== ENSRNOG00000068856 – Glyceraldehyde 3-phosphate dehydrogenase catalytic domain-containing protein, Rattus norvegicus ==

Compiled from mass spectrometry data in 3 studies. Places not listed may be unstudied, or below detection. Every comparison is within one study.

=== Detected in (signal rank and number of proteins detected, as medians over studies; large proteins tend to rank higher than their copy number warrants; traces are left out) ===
* skeletal muscle; rank 6 of 3400 (1 study)
* lung; rank 36 of 5100 (1 study)
* bone marrow mesenchymal stromal cells; rank 59 of 7300 (1 study)
* NR8383 cells; rank 4200 of 6000 (1 study)

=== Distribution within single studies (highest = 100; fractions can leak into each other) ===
* skeletal muscle 100, kidney 13, testis 6, lung 4

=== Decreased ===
* iE-DAP with CDX vs iE-DAP alone — rat alveolar macrophage NR8383 cells — 1.9-fold (n=4)

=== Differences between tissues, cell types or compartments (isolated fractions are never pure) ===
* lung vs kidney — Rattus norvegicus — 3.2-fold lower (n=4)
* leg muscle vs kidney — Rattus norvegicus — 8.7-fold higher (n=4)
* testis vs kidney — Rattus norvegicus — 2.1-fold lower (n=4)